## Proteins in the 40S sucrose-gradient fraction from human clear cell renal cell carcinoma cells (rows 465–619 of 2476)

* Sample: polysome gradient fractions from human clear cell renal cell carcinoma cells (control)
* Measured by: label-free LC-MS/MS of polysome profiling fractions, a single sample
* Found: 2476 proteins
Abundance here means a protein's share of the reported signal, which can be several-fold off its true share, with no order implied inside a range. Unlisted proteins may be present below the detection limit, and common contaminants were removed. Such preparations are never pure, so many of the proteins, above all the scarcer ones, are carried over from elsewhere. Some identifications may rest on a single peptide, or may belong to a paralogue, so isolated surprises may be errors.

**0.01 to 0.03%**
{"Gene": "ABCE1", "Name": "ATP-binding cassette sub-family E member 1"}
{"Gene": "ACACA", "Name": "Acetyl-CoA carboxylase 1"}
{"Gene": "ACTL6A", "Name": "Actin-like protein 6A"}
{"Gene": "ADRM1", "Name": "Proteasomal ubiquitin receptor ADRM1"}
{"Gene": "AHCY", "Name": "Adenosylhomocysteinase"}
{"Gene": "ALDH16A1", "Name": "Aldehyde dehydrogenase family 16 member A1"}
{"Gene": "ANXA5", "Name": "Annexin A5"}
{"Gene": "AP2A1", "Name": "AP-2 complex subunit alpha-1"}
{"Gene": "AP2B1", "Name": "AP-2 complex subunit beta"}
{"Gene": "AP3B1", "Name": "AP-3 complex subunit beta-1"}
{"Gene": "ARPC1B", "Name": "Actin-related protein 2/3 complex subunit 1B"}
{"Gene": "ATP6V1A", "Name": "V-type proton ATPase catalytic subunit A"}
{"Gene": "ATR", "Name": "Serine/threonine-protein kinase ATR"}
{"Gene": "BIRC6", "Name": "Dual E2 ubiquitin-conjugating enzyme/E3 ubiquitin-protein ligase BIRC6"}
{"Gene": "BTF3", "Name": "Transcription factor BTF3"}
{"Gene": "CAPRIN1", "Name": "Caprin-1"}
{"Gene": "CAPZB", "Name": "F-actin-capping protein subunit beta"}
{"Gene": "CCDC124", "Name": "Coiled-coil domain-containing protein 124"}
{"Gene": "CD2BP2", "Name": "CD2 antigen cytoplasmic tail-binding protein 2"}
{"Gene": "CDK1", "Name": "Cyclin-dependent kinase 1"}
{"Gene": "CDKN2AIP", "Name": "CDKN2A-interacting protein"}
{"Gene": "CLTB", "Name": "Clathrin light chain B"}
{"Gene": "COX4I1", "Name": "Cytochrome c oxidase subunit 4 isoform 1, mitochondrial"}
{"Gene": "CS", "Name": "Citrate synthase, mitochondrial"}
{"Gene": "CSNK2A2", "Name": "Casein kinase II subunit alpha'"}
{"Gene": "CSNK2B", "Name": "Casein kinase II subunit beta"}
{"Gene": "CYC1", "Name": "Cytochrome c1, heme protein, mitochondrial"}
{"Gene": "DAP3", "Name": "Small ribosomal subunit protein mS29"}
{"Gene": "DCTN1", "Name": "Dynactin subunit 1"}
{"Gene": "DDX1", "Name": "ATP-dependent RNA helicase DDX1"}
{"Gene": "DDX17", "Name": "Probable ATP-dependent RNA helicase DDX17"}
{"Gene": "DDX21", "Name": "Nucleolar RNA helicase 2"}
{"Gene": "DDX23", "Name": "Probable ATP-dependent RNA helicase DDX23"}
{"Gene": "DHX30", "Name": "ATP-dependent RNA helicase DHX30"}
{"Gene": "DSG2", "Name": "Desmoglein-2"}
{"Gene": "EDF1", "Name": "Endothelial differentiation-related factor 1"}
{"Gene": "EIF1", "Name": "Eukaryotic translation initiation factor 1"}
{"Gene": "EIF2AK2", "Name": "Interferon-induced, double-stranded RNA-activated protein kinase"}
{"Gene": "EMC1", "Name": "ER membrane protein complex subunit 1"}
{"Gene": "EMC2", "Name": "ER membrane protein complex subunit 2"}
{"Gene": "FABP5", "Name": "Fatty acid-binding protein 5"}
{"Gene": "FAM136A", "Name": "Protein FAM136A"}
{"Gene": "FAM83H", "Name": "Protein FAM83H"}
{"Gene": "FBXL6", "Name": "F-box/LRR-repeat protein 6"}
{"Gene": "G3BP1", "Name": "Ras GTPase-activating protein-binding protein 1"}
{"Gene": "GART", "Name": "Trifunctional purine biosynthetic protein adenosine-3"}
{"Gene": "GEMIN5", "Name": "Gem-associated protein 5"}
{"Gene": "GOT2", "Name": "Aspartate aminotransferase, mitochondrial"}
{"Gene": "GSN", "Name": "Gelsolin"}
{"Gene": "GSTP1", "Name": "Glutathione S-transferase P"}
{"Gene": "H1-3", "Name": "Histone H1.3"}
{"Gene": "H2AC11", "Name": "Histone H2A type 1"}
{"Gene": "H2BC12", "Name": "Histone H2B type 1-K"}
{"Gene": "H3C1", "Name": "Histone H3.1"}
{"Gene": "H4C1", "Name": "Histone H4"}
{"Gene": "HNRNPUL1", "Name": "Heterogeneous nuclear ribonucleoprotein U-like protein 1"}
{"Gene": "HNRNPUL2", "Name": "Heterogeneous nuclear ribonucleoprotein U-like protein 2"}
{"Gene": "HSD17B12", "Name": "Very-long-chain 3-oxoacyl-CoA reductase"}
{"Gene": "HSPH1", "Name": "Heat shock protein 105 kDa"}
{"Gene": "ILF2", "Name": "Interleukin enhancer-binding factor 2"}
{"Gene": "IPO7", "Name": "Importin-7"}
{"Gene": "ITPRID2", "Name": "Protein ITPRID2"}
{"Gene": "KTN1", "Name": "Kinectin"}
{"Gene": "LBR", "Name": "Delta(14)-sterol reductase LBR"}
{"Gene": "LGALS3", "Name": "Galectin-3"}
{"Gene": "LMAN1", "Name": "Protein ERGIC-53"}
{"Gene": "LYZ", "Name": "Lysozyme C"}
{"Gene": "MCM4", "Name": "DNA replication licensing factor MCM4"}
{"Gene": "MCM5", "Name": "DNA replication licensing factor MCM5"}
{"Gene": "ME1", "Name": "NADP-dependent malic enzyme"}
{"Gene": "MMS19", "Name": "MMS19 nucleotide excision repair protein homolog"}
{"Gene": "MRM3", "Name": "rRNA methyltransferase 3, mitochondrial"}
{"Gene": "MRPL34", "Name": "Large ribosomal subunit protein bL34m"}
{"Gene": "MRPL51", "Name": "Large ribosomal subunit protein mL51"}
{"Gene": "MRPS16", "Name": "Small ribosomal subunit protein bS16m"}
{"Gene": "MRPS23", "Name": "Small ribosomal subunit protein mS23"}
{"Gene": "MRPS25", "Name": "Small ribosomal subunit protein mS25"}
{"Gene": "MRPS31", "Name": "Small ribosomal subunit protein mS31"}
{"Gene": "MRPS6", "Name": "Small ribosomal subunit protein bS6m"}
{"Gene": "MT-CO2", "Name": "Cytochrome c oxidase subunit 2"}
{"Gene": "MTHFD1", "Name": "C-1-tetrahydrofolate synthase, cytoplasmic"}
{"Gene": "MTOR", "Name": "Serine/threonine-protein kinase mTOR"}
{"Gene": "MTPAP", "Name": "Poly(A) RNA polymerase, mitochondrial"}
{"Gene": "MYBBP1A", "Name": "Myb-binding protein 1A"}
{"Gene": "MYO5B", "Name": "Unconventional myosin-Vb"}
{"Gene": "NAMPT", "Name": "Nicotinamide phosphoribosyltransferase"}
{"Gene": "NAP1L4", "Name": "Nucleosome assembly protein 1-like 4"}
{"Gene": "NDUFA10", "Name": "NADH dehydrogenase [ubiquinone] 1 alpha subcomplex subunit 10, mitochondrial"}
{"Gene": "NDUFA12", "Name": "NADH dehydrogenase [ubiquinone] 1 alpha subcomplex subunit 12"}
{"Gene": "NDUFA13", "Name": "NADH dehydrogenase [ubiquinone] 1 alpha subcomplex subunit 13"}
{"Gene": "NDUFA7", "Name": "NADH dehydrogenase [ubiquinone] 1 alpha subcomplex subunit 7"}
{"Gene": "NDUFB10", "Name": "NADH dehydrogenase [ubiquinone] 1 beta subcomplex subunit 10"}
{"Gene": "NDUFB9", "Name": "NADH dehydrogenase [ubiquinone] 1 beta subcomplex subunit 9"}
{"Gene": "NDUFS4", "Name": "NADH dehydrogenase [ubiquinone] iron-sulfur protein 4, mitochondrial"}
{"Gene": "NIPSNAP1", "Name": "Protein NipSnap homolog 1"}
{"Gene": "NME2", "Name": "Nucleoside diphosphate kinase B"}
{"Gene": "PDIA4", "Name": "Protein disulfide-isomerase A4"}
{"Gene": "PEBP1", "Name": "Phosphatidylethanolamine-binding protein 1"}
{"Gene": "PFKM", "Name": "ATP-dependent 6-phosphofructokinase, muscle type"}
{"Gene": "PHGDH", "Name": "D-3-phosphoglycerate dehydrogenase"}
{"Gene": "POLR2A", "Name": "DNA-directed RNA polymerase II subunit RPB1"}
{"Gene": "POLR2B", "Name": "DNA-directed RNA polymerase II subunit RPB2"}
{"Gene": "POLR2E", "Name": "DNA-directed RNA polymerases I, II, and III subunit RPABC1"}
{"Gene": "PPA1", "Name": "Inorganic pyrophosphatase"}
{"Gene": "PPIB", "Name": "Peptidyl-prolyl cis-trans isomerase B"}
{"Gene": "PRDX6", "Name": "Peroxiredoxin-6"}
{"Gene": "PRKCSH", "Name": "Glucosidase 2 subunit beta"}
{"Gene": "PSMD5", "Name": "26S proteasome non-ATPase regulatory subunit 5"}
{"Gene": "PTCD3", "Name": "Small ribosomal subunit protein mS39"}
{"Gene": "PUF60", "Name": "Poly(U)-binding-splicing factor PUF60"}
{"Gene": "RAB1A", "Name": "Ras-related protein Rab-1A"}
{"Gene": "RBBP4", "Name": "Histone-binding protein RBBP4"}
{"Gene": "RBM14", "Name": "RNA-binding protein 14"}
{"Gene": "RIOK2", "Name": "Serine/threonine-protein kinase RIO2"}
{"Gene": "RPL11", "Name": "Large ribosomal subunit protein uL5"}
{"Gene": "RPL5", "Name": "Large ribosomal subunit protein uL18"}
{"Gene": "RSL1D1", "Name": "Ribosomal L1 domain-containing protein 1"}
{"Gene": "RTRAF", "Name": "RNA transcription, translation and transport factor protein"}
{"Gene": "SAMM50", "Name": "Sorting and assembly machinery component 50 homolog"}
{"Gene": "SDAD1", "Name": "Protein SDA1 homolog"}
{"Gene": "SET", "Name": "Protein SET"}
{"Gene": "SF3B2", "Name": "Splicing factor 3B subunit 2"}
{"Gene": "SFPQ", "Name": "Splicing factor, proline- and glutamine-rich"}
{"Gene": "SLC25A11", "Name": "Mitochondrial 2-oxoglutarate/malate carrier protein"}
{"Gene": "SLC25A22", "Name": "Mitochondrial glutamate carrier 1"}
{"Gene": "SLC25A6", "Name": "ADP/ATP translocase 3"}
{"Gene": "SMARCA4", "Name": "SWI/SNF-related matrix-associated actin-dependent regulator of chromatin subfamily A member 4"}
{"Gene": "SMARCC1", "Name": "SWI/SNF complex subunit SMARCC1"}
{"Gene": "SNRNP70", "Name": "U1 small nuclear ribonucleoprotein 70 kDa"}
{"Gene": "SNRPA1", "Name": "U2 small nuclear ribonucleoprotein A'"}
{"Gene": "SNRPD1", "Name": "Small nuclear ribonucleoprotein Sm D1"}
{"Gene": "SNRPGP15", "Name": "Putative small nuclear ribonucleoprotein G-like protein 15"}
{"Gene": "SPTAN1", "Name": "Spectrin alpha chain, non-erythrocytic 1"}
{"Gene": "SPTLC1", "Name": "Serine palmitoyltransferase 1"}
{"Gene": "SRP14", "Name": "Signal recognition particle 14 kDa protein"}
{"Gene": "SRP68", "Name": "Signal recognition particle subunit SRP68"}
{"Gene": "SRP72", "Name": "Signal recognition particle subunit SRP72"}
{"Gene": "SRSF1", "Name": "Serine/arginine-rich splicing factor 1"}
{"Gene": "SRSF2", "Name": "Serine/arginine-rich splicing factor 2"}
{"Gene": "SRSF3", "Name": "Serine/arginine-rich splicing factor 3"}
{"Gene": "SSBP1", "Name": "Single-stranded DNA-binding protein, mitochondrial"}
{"Gene": "STRAP", "Name": "Serine-threonine kinase receptor-associated protein"}
{"Gene": "TRIM28", "Name": "Transcription intermediary factor 1-beta"}
{"Gene": "TRMT10C", "Name": "tRNA methyltransferase 10 homolog C"}
{"Gene": "TUBB3", "Name": "Tubulin beta-3 chain"}
{"Gene": "TUBGCP2", "Name": "Gamma-tubulin complex component 2"}
{"Gene": "TYMP", "Name": "Thymidine phosphorylase"}
{"Gene": "U2AF1", "Name": "Splicing factor U2AF 35 kDa subunit"}
{"Gene": "UBA1", "Name": "Ubiquitin-like modifier-activating enzyme 1"}
{"Gene": "UGP2", "Name": "UTP--glucose-1-phosphate uridylyltransferase"}
{"Gene": "UQCR10", "Name": "Cytochrome b-c1 complex subunit 9"}
{"Gene": "UQCRQ", "Name": "Cytochrome b-c1 complex subunit 8"}
{"Gene": "VDAC2", "Name": "Non-selective voltage-gated ion channel VDAC2"}
{"Gene": "XPO7", "Name": "Exportin-7"}
{"Gene": "XRN2", "Name": "5'-3' exoribonuclease 2"}